Protein content of human iPSC-derived retinal pigment epithelium monolayers [1-397 of 7553]

Retinal pigment epithelium was differentiated from human induced pluripotent stem cells reprogrammed from IMR-90 fibroblasts and grown as monolayers. The cells were either left untreated or pushed toward epithelial–mesenchymal transition, a change linked to blinding retinal diseases. This was done by detaching them enzymatically from their substrate or by co-treating them with TGF-β and TNF-α. The proteins from all of these conditions are pooled here into a single ranking.

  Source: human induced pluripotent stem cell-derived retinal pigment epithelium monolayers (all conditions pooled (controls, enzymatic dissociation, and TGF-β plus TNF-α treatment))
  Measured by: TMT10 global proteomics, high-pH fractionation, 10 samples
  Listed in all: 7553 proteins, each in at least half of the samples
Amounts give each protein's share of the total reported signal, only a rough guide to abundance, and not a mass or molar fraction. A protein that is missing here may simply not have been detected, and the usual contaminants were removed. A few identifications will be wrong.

rank,gene,description,share (%)
1,ACTG1,"Actin, cytoplasmic 2",0.51
2,PLEC,Plectin,0.47
3,AHNAK,Neuroblast differentiation-associated protein AHNAK,0.41
4,GAPDH,Glyceraldehyde-3-phosphate dehydrogenase,0.41
5,HSP90AA1,Heat shock protein HSP 90-alpha,0.4
6,ENO1,Alpha-enolase,0.37
7,MYH9,Myosin-9,0.36
8,FLNA,Filamin-A,0.36
9,HSPA5,Endoplasmic reticulum chaperone BiP,0.33
10,SPTAN1,"Spectrin alpha chain, non-erythrocytic 1",0.33
11,PKM,Pyruvate kinase PKM,0.31
12,VIM,Vimentin,0.31
13,H1-4,Histone H1.4,0.3
14,TUBA1B,Tubulin alpha-1B chain,0.29
15,HSPA8,Heat shock cognate 71 kDa protein,0.29
16,PGK1,Phosphoglycerate kinase 1,0.29
17,PSAP,Prosaposin,0.28
18,CANX,Calnexin,0.28
19,HSP90B1,Endoplasmin,0.27
20,NPM1,Nucleophosmin,0.26
21,SPTBN1,"Spectrin beta chain, non-erythrocytic 1",0.25
22,TKT,Transketolase,0.25
23,HSP90AB1,Heat shock protein HSP 90-beta,0.25
24,ACTN4,Alpha-actinin-4,0.25
25,MAP4,Microtubule-associated protein 4,0.25
26,GSTP1,Glutathione S-transferase P,0.25
27,DYNC1H1,Cytoplasmic dynein 1 heavy chain 1,0.25
28,LMNA,Prelamin-A/C,0.25
29,PRDX1,Peroxiredoxin-1,0.24
30,NUCKS1,Nuclear ubiquitous casein and cyclin-dependent kinase substrate 1,0.24
31,VCL,Vinculin,0.23
32,TUBB4B,Tubulin beta-4B chain,0.23
33,FBN1,Fibrillin-1,0.22
34,MYH10,Myosin-10,0.21
35,HDGF,Hepatoma-derived growth factor,0.21
36,MAP1B,Microtubule-associated protein 1B,0.21
37,ALDOA,Fructose-bisphosphate aldolase A,0.2
38,CALR,Calreticulin,0.2
39,ANXA5,Annexin A5,0.2
40,BCLAF1,Bcl-2-associated transcription factor 1,0.2
41,YWHAE,14-3-3 protein epsilon,0.18
42,PRKDC,DNA-dependent protein kinase catalytic subunit,0.18
43,EEF1A1/EEF1A1P5,Elongation factor 1-alpha 1,0.18
44,P4HB,Protein disulfide-isomerase,0.18
45,NCL,Nucleolin,0.18
46,CLTC,Clathrin heavy chain 1,0.18
47,HSPD1,"60 kDa heat shock protein, mitochondrial",0.18
48,ANXA6,Annexin A6,0.17
49,HSPA4,Heat shock 70 kDa protein 4,0.17
50,TPI1,Triosephosphate isomerase,0.17
51,BASP1,Brain acid soluble protein 1,0.17
52,UBA1,Ubiquitin-like modifier-activating enzyme 1,0.17
53,MSN,Moesin,0.17
54,LDHA,L-lactate dehydrogenase A chain,0.16
55,LDHB,L-lactate dehydrogenase B chain,0.16
56,ANXA2/ANXA2P2,Annexin A2,0.16
57,KTN1,Kinectin,0.16
58,CTSD,Cathepsin D,0.16
59,PDIA3,Protein disulfide-isomerase A3,0.16
60,STIP1,Stress-induced-phosphoprotein 1,0.16
61,PGAM1,Phosphoglycerate mutase 1,0.16
62,EEF2,Elongation factor 2,0.16
63,ATP5F1A,"ATP synthase F(1) complex subunit alpha, mitochondrial",0.16
64,PPIA,Peptidyl-prolyl cis-trans isomerase A,0.16
65,MACF1,"Microtubule-actin cross-linking factor 1, isoforms 1/2/3/4/5",0.15
66,HSPA9,"Stress-70 protein, mitochondrial",0.15
67,FLNB,Filamin-B,0.14
68,TLN1,Talin-1,0.14
69,HNRNPC,Heterogeneous nuclear ribonucleoproteins C1/C2,0.14
70,FASN,Fatty acid synthase,0.14
71,TJP1,Tight junction protein 1,0.14
72,ATP5F1B,"ATP synthase F(1) complex subunit beta, mitochondrial",0.14
73,NUMA1,Nuclear mitotic apparatus protein 1,0.14
74,H4C1,Histone H4,0.14
75,THRAP3,Thyroid hormone receptor-associated protein 3,0.14
76,TPR,Nucleoprotein TPR,0.13
77,PEBP1,Phosphatidylethanolamine-binding protein 1,0.13
78,VDAC1,Non-selective voltage-gated ion channel VDAC1,0.13
79,UTRN,Utrophin,0.13
80,HSPA1B/HSPA1A,Heat shock 70 kDa protein 1B,0.13
81,EZR,Ezrin,0.13
82,PDIA4,Protein disulfide-isomerase A4,0.13
83,PLS3,Plastin-3,0.13
84,SRRM1,Serine/arginine repetitive matrix protein 1,0.13
85,ACO2,"Aconitate hydratase, mitochondrial",0.13
86,KRT8,"Keratin, type II cytoskeletal 8",0.13
87,VCP,Transitional endoplasmic reticulum ATPase,0.13
88,RRBP1,Ribosome-binding protein 1,0.13
89,GPI,Glucose-6-phosphate isomerase,0.12
90,CFL1,Cofilin-1,0.12
91,RANBP2,E3 SUMO-protein ligase RanBP2,0.12
92,CALD1,Caldesmon,0.12
93,MATR3,Matrin-3,0.12
94,ASAH1,Acid ceramidase,0.12
95,PSIP1,PC4 and SFRS1-interacting protein,0.11
96,FLNC,Filamin-C,0.11
97,LMNB2,Lamin-B2,0.11
98,ATP1A1,Sodium/potassium-transporting ATPase subunit alpha-1,0.11
99,SSB,Lupus La protein,0.11
100,GNS,N-acetylglucosamine-6-sulfatase,0.11
101,HNRNPM,Heterogeneous nuclear ribonucleoprotein M,0.11
102,WDR1,WD repeat-containing protein 1,0.11
103,FBN2,Fibrillin-2,0.11
104,MARCKS,Myristoylated alanine-rich C-kinase substrate,0.11
105,TNKS1BP1,182 kDa tankyrase-1-binding protein,0.11
106,LMNB1,Lamin-B1,0.11
107,PYGB,"Glycogen phosphorylase, brain form",0.1
108,CKAP4,Cytoskeleton-associated protein 4,0.1
109,CCT8,T-complex protein 1 subunit theta,0.1
110,CAND1,Cullin-associated NEDD8-dissociated protein 1,0.1
111,MYRIP,Rab effector MyRIP,0.1
112,HNRNPA2B1,Heterogeneous nuclear ribonucleoproteins A2/B1,0.1
113,GTF2I,General transcription factor II-I,0.1
114,PSMA3,Proteasome subunit alpha type-3,0.1
115,LAMB1,Laminin subunit beta-1,0.1
116,LRPPRC,"Leucine-rich PPR motif-containing protein, mitochondrial",0.098
117,MAP1A,Microtubule-associated protein 1A,0.098
118,IQGAP1,Ras GTPase-activating-like protein IQGAP1,0.098
119,ACTA2/ACTG2,"Actin, aortic smooth muscle",0.097
120,TMSB4X,Thymosin beta-4,0.097
121,CALU,Calumenin,0.096
122,TP53BP1,TP53-binding protein 1,0.096
123,AHCY,Adenosylhomocysteinase,0.096
124,CTTN,Src substrate cortactin,0.095
125,ADH5,Alcohol dehydrogenase class-3,0.095
126,TYRP1,"5,6-dihydroxyindole-2-carboxylic acid oxidase",0.094
127,PARP1,Poly [ADP-ribose] polymerase 1,0.093
128,HNRNPA1/HNRNPA1L2,Heterogeneous nuclear ribonucleoprotein A1,0.093
129,MDH2,"Malate dehydrogenase, mitochondrial",0.093
130,TUFM,"Elongation factor Tu, mitochondrial",0.093
131,AFDN,Afadin,0.092
132,IDH1,Isocitrate dehydrogenase [NADP] cytoplasmic,0.092
133,TRIM28,Transcription intermediary factor 1-beta,0.092
134,COPB2,Coatomer subunit beta',0.091
135,PMEL,Melanocyte protein PMEL,0.09
136,VAT1L,Synaptic vesicle membrane protein VAT-1 homolog-like,0.09
137,PRPF8,Pre-mRNA-processing-splicing factor 8,0.09
138,YWHAZ,14-3-3 protein zeta/delta,0.09
139,TALDO1,Transaldolase,0.09
140,XRCC6,X-ray repair cross-complementing protein 6,0.09
141,HADHA,"Trifunctional enzyme subunit alpha, mitochondrial",0.089
142,MDH1,"Malate dehydrogenase, cytoplasmic",0.089
143,SNRNP200,U5 small nuclear ribonucleoprotein 200 kDa helicase,0.088
144,HNRNPK,Heterogeneous nuclear ribonucleoprotein K,0.088
145,SF3B1,Splicing factor 3B subunit 1,0.087
146,NPEPPS,Puromycin-sensitive aminopeptidase,0.087
147,GSN,Gelsolin,0.087
148,NHERF1,Na(+)/H(+) exchange regulatory cofactor NHE-RF1,0.087
149,ALDH9A1,4-trimethylaminobutyraldehyde dehydrogenase,0.087
150,DCT,L-dopachrome tautomerase,0.087
151,EPRS1,Bifunctional glutamate/proline--tRNA ligase,0.086
152,PRDX2,Peroxiredoxin-2,0.086
153,ALDH7A1,Alpha-aminoadipic semialdehyde dehydrogenase,0.086
154,DSP,Desmoplakin,0.086
155,RBP1,Retinol-binding protein 1,0.086
156,MECP2,Methyl-CpG-binding protein 2,0.085
157,PARK7,Parkinson disease protein 7,0.085
158,HTATSF1,17S U2 SnRNP complex component HTATSF1,0.085
159,U2AF2,Splicing factor U2AF 65 kDa subunit,0.085
160,SHROOM2,Protein Shroom2,0.084
161,CCT5,T-complex protein 1 subunit epsilon,0.084
162,XRCC5,X-ray repair cross-complementing protein 5,0.083
163,RPN1,Dolichyl-diphosphooligosaccharide--protein glycosyltransferase subunit 1,0.083
164,ALDH1A3,Retinaldehyde dehydrogenase 3,0.083
165,TLN2,Talin-2,0.083
166,PYGM,"Glycogen phosphorylase, muscle form",0.082
167,CCT2,T-complex protein 1 subunit beta,0.082
168,EIF4G1,Eukaryotic translation initiation factor 4 gamma 1,0.082
169,SEC31A,Protein transport protein Sec31A,0.082
170,CAP1,Adenylyl cyclase-associated protein 1,0.081
171,TPM1,Tropomyosin alpha-1 chain,0.081
172,ACIN1,Apoptotic chromatin condensation inducer in the nucleus,0.081
173,EIF5B,Eukaryotic translation initiation factor 5B,0.081
174,EIF3A,Eukaryotic translation initiation factor 3 subunit A,0.081
175,ADD1,Alpha-adducin,0.08
176,CALM1,Calmodulin,0.08
177,ACAT1,"Acetyl-CoA acetyltransferase, mitochondrial",0.08
178,GOLGA4,Golgin subfamily A member 4,0.08
179,NEDD4L,E3 ubiquitin-protein ligase NEDD4-like,0.079
180,CRYAB,Alpha-crystallin B chain,0.079
181,H2BC13/H2BC14/H2BC15/…,Histone H2B type 1-L,0.079
182,IMMT,MICOS complex subunit MIC60,0.079
183,ILF3,Interleukin enhancer-binding factor 3,0.079
184,ACTN1,Alpha-actinin-1,0.079
185,DDX1,ATP-dependent RNA helicase DDX1,0.079
186,SRRT,Serrate RNA effector molecule homolog,0.078
187,PRKCSH,Glucosidase 2 subunit beta,0.078
188,CLU,Clusterin,0.077
189,CTNNA1,Catenin alpha-1,0.077
190,ARHGAP1,Rho GTPase-activating protein 1,0.076
191,NSFL1C,NSFL1 cofactor p47,0.076
192,SMARCC2,SWI/SNF complex subunit SMARCC2,0.076
193,GOT2,"Aspartate aminotransferase, mitochondrial",0.076
194,PYGL,"Glycogen phosphorylase, liver form",0.075
195,CCT3,T-complex protein 1 subunit gamma,0.075
196,VAT1,Synaptic vesicle membrane protein VAT-1 homolog,0.075
197,EEA1,Early endosome antigen 1,0.075
198,RAB1A,Ras-related protein Rab-1A,0.075
199,HUWE1,E3 ubiquitin-protein ligase HUWE1,0.075
200,GANAB,Neutral alpha-glucosidase AB,0.075
201,TCP1,T-complex protein 1 subunit alpha,0.075
202,LTA4H,Leukotriene A-4 hydrolase,0.074
203,GJA1,Gap junction alpha-1 protein,0.074
204,BCL2L13,Bcl-2-like protein 13,0.074
205,GOLGB1,Golgin subfamily B member 1,0.074
206,LAMC1,Laminin subunit gamma-1,0.074
207,PSMD1,26S proteasome non-ATPase regulatory subunit 1,0.073
208,SF3A1,Splicing factor 3A subunit 1,0.073
209,ZRANB2,Zinc finger Ran-binding domain-containing protein 2,0.073
210,RCN1,Reticulocalbin-1,0.073
211,UBAP2L,Ubiquitin-associated protein 2-like,0.073
212,HNRNPU,Heterogeneous nuclear ribonucleoprotein U,0.072
213,SCRIB,Protein scribble homolog,0.072
214,UBR4,E3 ubiquitin-protein ligase UBR4,0.072
215,COPA,Coatomer subunit alpha,0.071
216,PDCD6IP,Programmed cell death 6-interacting protein,0.071
217,RPL3,Large ribosomal subunit protein uL3,0.071
218,PFN1,Profilin-1,0.071
219,PGRMC2,Membrane-associated progesterone receptor component 2,0.071
220,HSPB1,Heat shock protein beta-1,0.07
221,CCT4,T-complex protein 1 subunit delta,0.07
222,UGP2,UTP--glucose-1-phosphate uridylyltransferase,0.07
223,VDAC2,Non-selective voltage-gated ion channel VDAC2,0.069
224,TOP2B,DNA topoisomerase 2-beta,0.069
225,HEXB,Beta-hexosaminidase subunit beta,0.069
226,PFKP,"ATP-dependent 6-phosphofructokinase, platelet type",0.068
227,PSMD2,26S proteasome non-ATPase regulatory subunit 2,0.068
228,DDAH1,"N(G),N(G)-dimethylarginine dimethylaminohydrolase 1",0.068
229,DHX9,ATP-dependent RNA helicase A,0.068
230,ST13/ST13P5/ST13P4,Hsc70-interacting protein,0.068
231,DBI,Acyl-CoA-binding protein,0.068
232,GPNMB,Transmembrane glycoprotein NMB,0.068
233,EFEMP1,EGF-containing fibulin-like extracellular matrix protein 1,0.068
234,KRT18,"Keratin, type I cytoskeletal 18",0.067
235,CTSB,Cathepsin B,0.067
236,GDI2,Rab GDP dissociation inhibitor beta,0.067
237,DNAJC3,DnaJ homolog subfamily C member 3,0.066
238,RAD50,DNA repair protein RAD50,0.066
239,AP2B1,AP-2 complex subunit beta,0.066
240,NME2,Nucleoside diphosphate kinase B,0.066
241,STMN1,Stathmin,0.066
242,MACROH2A1,Core histone macro-H2A.1,0.066
243,CGNL1,Cingulin-like protein 1,0.066
244,PPIB,Peptidyl-prolyl cis-trans isomerase B,0.065
245,P4HA1,Prolyl 4-hydroxylase subunit alpha-1,0.065
246,EIF4A1,Eukaryotic initiation factor 4A-I,0.065
247,ITGAV,Integrin alpha-V,0.065
248,TCOF1,Treacle protein,0.065
249,IGFBP5,Insulin-like growth factor-binding protein 5,0.064
250,SRSF6,Serine/arginine-rich splicing factor 6,0.064
251,PPP1R12A,Protein phosphatase 1 regulatory subunit 12A,0.064
252,MYH11,Myosin-11,0.064
253,LGALS3BP,Galectin-3-binding protein,0.063
254,AARS1,"Alanine--tRNA ligase, cytoplasmic",0.063
255,ATP6V1A,V-type proton ATPase catalytic subunit A,0.063
256,PRDX5,"Peroxiredoxin-5, mitochondrial",0.063
257,SORBS2,Sorbin and SH3 domain-containing protein 2,0.063
258,WASHC2A,WASH complex subunit 2A,0.063
259,PSAT1,Phosphoserine aminotransferase,0.063
260,SLC3A2,Amino acid transporter heavy chain SLC3A2,0.063
261,USO1,General vesicular transport factor p115,0.063
262,FREM2,FRAS1-related extracellular matrix protein 2,0.063
263,CCT6A,T-complex protein 1 subunit zeta,0.063
264,SND1,Staphylococcal nuclease domain-containing protein 1,0.063
265,CHAMP1,Chromosome alignment-maintaining phosphoprotein 1,0.062
266,AHCYL2,Adenosylhomocysteinase 3,0.062
267,AKAP12,A-kinase anchor protein 12,0.062
268,VPS13C,Intermembrane lipid transfer protein VPS13C,0.062
269,HDLBP,Vigilin,0.061
270,NPC2,NPC intracellular cholesterol transporter 2,0.061
271,SMC3,Structural maintenance of chromosomes protein 3,0.061
272,RPLP2,Large ribosomal subunit protein P2,0.061
273,DLD,"Dihydrolipoyl dehydrogenase, mitochondrial",0.061
274,PPP2R1A,Serine/threonine-protein phosphatase 2A 65 kDa regulatory subunit A alpha isoform,0.061
275,PGD,"6-phosphogluconate dehydrogenase, decarboxylating",0.061
276,HNRNPL,Heterogeneous nuclear ribonucleoprotein L,0.061
277,MTHFD1,"C-1-tetrahydrofolate synthase, cytoplasmic",0.06
278,PPP1R7,Protein phosphatase 1 regulatory subunit 7,0.06
279,MARCKSL1,MARCKS-related protein,0.06
280,SERPINF1,Pigment epithelium-derived factor,0.06
281,PI4K2A,Phosphatidylinositol 4-kinase type 2-alpha,0.06
282,RTCB,RNA-splicing ligase RtcB homolog,0.06
283,ECHS1,"Enoyl-CoA hydratase, mitochondrial",0.06
284,SNTB1,Beta-1-syntrophin,0.06
285,CROCC,Rootletin,0.06
286,PKP4,Plakophilin-4,0.06
287,NDUFS1,"NADH-ubiquinone oxidoreductase 75 kDa subunit, mitochondrial",0.06
288,GLUD1,"Glutamate dehydrogenase 1, mitochondrial",0.059
289,SH3KBP1,SH3 domain-containing kinase-binding protein 1,0.059
290,EEF1G,Elongation factor 1-gamma,0.059
291,XPO1,Exportin-1,0.059
292,LIMA1,LIM domain and actin-binding protein 1,0.059
293,AGL,Glycogen debranching enzyme,0.059
294,EEF1D,Elongation factor 1-delta,0.059
295,APOE,Apolipoprotein E,0.058
296,NUDC,Nuclear migration protein nudC,0.058
297,CTNND1,Catenin delta-1,0.058
298,HSPE1-MOB4,"10 kDa heat shock protein, mitochondrial",0.058
299,RPS27A,Ubiquitin-ribosomal protein eS31 fusion protein,0.058
300,DOCK7,Dedicator of cytokinesis protein 7,0.058
301,PHGDH,D-3-phosphoglycerate dehydrogenase,0.058
302,PRDX6,Peroxiredoxin-6,0.058
303,PHPT1,14 kDa phosphohistidine phosphatase,0.058
304,MYL6,Myosin light polypeptide 6,0.058
305,SLC2A1,"Solute carrier family 2, facilitated glucose transporter member 1",0.057
306,USP9X,Ubiquitin carboxyl-terminal hydrolase 9X,0.057
307,LAP3,Cytosol aminopeptidase,0.057
308,ACLY,ATP-citrate synthase,0.057
309,MACROH2A2,Core histone macro-H2A.2,0.057
310,SPTBN2,"Spectrin beta chain, non-erythrocytic 2",0.056
311,CCT7,T-complex protein 1 subunit eta,0.056
312,HYOU1,Hypoxia up-regulated protein 1,0.056
313,PITPNA,Phosphatidylinositol transfer protein alpha isoform,0.056
314,PGM1,Phosphoglucomutase-1,0.056
315,PPA1,Inorganic pyrophosphatase,0.056
316,SYNCRIP,Heterogeneous nuclear ribonucleoprotein Q,0.056
317,SRSF11,Serine/arginine-rich splicing factor 11,0.056
318,ARHGEF7,Rho guanine nucleotide exchange factor 7,0.056
319,KIF5B,Kinesin-1 heavy chain,0.055
320,DPYSL2,Dihydropyrimidinase-related protein 2,0.055
321,NIBAN1,Protein Niban 1,0.055
322,LARP1,La-related protein 1,0.055
323,SUCLG2,"Succinate--CoA ligase [GDP-forming] subunit beta, mitochondrial",0.054
324,SPAG9,C-Jun-amino-terminal kinase-interacting protein 4,0.054
325,SET/SETSIP,Protein SET,0.054
326,KLC1,Kinesin light chain 1,0.054
327,KHSRP,Far upstream element-binding protein 2,0.054
328,DDB1,DNA damage-binding protein 1,0.054
329,TOP1,DNA topoisomerase 1,0.054
330,KIF21A,Kinesin-like protein KIF21A,0.054
331,CTNNB1,Catenin beta-1,0.054
332,VPS35,Vacuolar protein sorting-associated protein 35,0.054
333,NASP,Nuclear autoantigenic sperm protein,0.053
334,SF3B2,Splicing factor 3B subunit 2,0.053
335,FKBP4,Peptidyl-prolyl cis-trans isomerase FKBP4,0.053
336,HNRNPD,Heterogeneous nuclear ribonucleoprotein D0,0.053
337,RAI14,Ankycorbin,0.053
338,PSMA7,Proteasome subunit alpha type-7,0.053
339,GAA,Lysosomal alpha-glucosidase,0.053
340,ATP5PD,"ATP synthase peripheral stalk subunit d, mitochondrial",0.052
341,SYNM,Synemin,0.052
342,IDH2,"Isocitrate dehydrogenase [NADP], mitochondrial",0.052
343,SMC1A,Structural maintenance of chromosomes protein 1A,0.052
344,EIF3C/EIF3CL,Eukaryotic translation initiation factor 3 subunit C,0.052
345,LTBP1,Latent-transforming growth factor beta-binding protein 1,0.052
346,SLK,STE20-like serine/threonine-protein kinase,0.052
347,SCARB2,Lysosome membrane protein 2,0.052
348,RPS3A,Small ribosomal subunit protein eS1,0.052
349,CKAP5,Cytoskeleton-associated protein 5,0.052
350,BCAP31,B-cell receptor-associated protein 31,0.052
351,PA2G4,Proliferation-associated protein 2G4,0.052
352,GLB1,Beta-galactosidase,0.052
353,NID2,Nidogen-2,0.052
354,HNRNPUL2,Heterogeneous nuclear ribonucleoprotein U-like protein 2,0.051
355,LRP1,Prolow-density lipoprotein receptor-related protein 1,0.051
356,SFPQ,"Splicing factor, proline- and glutamine-rich",0.051
357,RPS2,Small ribosomal subunit protein uS5,0.051
358,AP2A1,AP-2 complex subunit alpha-1,0.051
359,ALDH6A1,"Methylmalonate-semialdehyde/malonate-semialdehyde dehydrogenase [acylating], mitochondrial",0.051
360,YWHAQ,14-3-3 protein theta,0.051
361,RUVBL2,RuvB-like 2,0.051
362,MYO5A,Unconventional myosin-Va,0.051
363,RPL4,Large ribosomal subunit protein uL4,0.051
364,SERPINH1,Serpin H1,0.051
365,SOD1,Superoxide dismutase [Cu-Zn],0.051
366,UCHL1,Ubiquitin carboxyl-terminal hydrolase isozyme L1,0.05
367,PCBP1,Poly(rC)-binding protein 1,0.05
368,NUP98,Nuclear pore complex protein Nup98-Nup96,0.05
369,KPNB1,Importin subunit beta-1,0.05
370,OSBPL1A,Oxysterol-binding protein-related protein 1,0.05
371,OSBP,Oxysterol-binding protein 1,0.05
372,AP3D1,AP-3 complex subunit delta-1,0.05
373,ACTR3,Actin-related protein 3,0.05
374,GM2A,Ganglioside GM2 activator,0.05
375,ILF2,Interleukin enhancer-binding factor 2,0.05
376,TFRC,Transferrin receptor protein 1,0.05
377,MYO1D,Unconventional myosin-Id,0.05
378,PDHA1,"Pyruvate dehydrogenase E1 component subunit alpha, somatic form, mitochondrial",0.05
379,ARCN1,Coatomer subunit delta,0.05
380,UQCRC2,"Cytochrome b-c1 complex subunit 2, mitochondrial",0.05
381,RARS1,"Arginine--tRNA ligase, cytoplasmic",0.05
382,PNN,Pinin,0.05
383,FH,"Fumarate hydratase, mitochondrial",0.05
384,RNH1,Ribonuclease inhibitor,0.05
385,NARS1,"Asparagine--tRNA ligase, cytoplasmic",0.049
386,JCAD,Junctional cadherin 5-associated protein,0.049
387,ACO1,Cytoplasmic aconitate hydratase,0.049
388,NPC1,NPC intracellular cholesterol transporter 1,0.049
389,DDX39B,Spliceosome RNA helicase DDX39B,0.049
390,MICALL1,MICAL-like protein 1,0.049
391,HSPH1,Heat shock protein 105 kDa,0.049
392,PSMD11,26S proteasome non-ATPase regulatory subunit 11,0.049
393,EIF4B,Eukaryotic translation initiation factor 4B,0.049
394,GCN1,Stalled ribosome sensor GCN1,0.049
395,PCYOX1,Prenylcysteine oxidase 1,0.049
396,HNRNPH1,Heterogeneous nuclear ribonucleoprotein H,0.049
397,PDS5B,Sister chromatid cohesion protein PDS5 homolog B,0.049

The most abundant proteins are cytoskeletal and housekeeping ones, including actin, plectin, filamin-A, non-muscle myosin-9, vimentin, glycolytic enzymes such as GAPDH, enolase and pyruvate kinase, and heat-shock chaperones. Very large proteins such as AHNAK and cytoplasmic dynein heavy chain may rank higher than their molar amount warrants, because summed reporter intensities favour proteins that yield many peptides. Part of the material comes from cells undergoing epithelial–mesenchymal transition, so this is not a list for resting epithelium alone.